**PF3D7_1233000, Elongation factor G, mitochondrial in Plasmodium falciparum**

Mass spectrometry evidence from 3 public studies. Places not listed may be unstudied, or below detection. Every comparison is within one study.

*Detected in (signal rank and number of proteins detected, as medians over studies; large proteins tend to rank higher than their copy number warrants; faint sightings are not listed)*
  asexual blood stage (Plasmodium falciparum with Homo sapiens) [no. 1300 of 5900 (1 study)]
  gametocytes [no. 1700 of 4300 (1 study)]
  cultured cells [no. 2100 of 3800 (2 studies, 1900 to 2300)]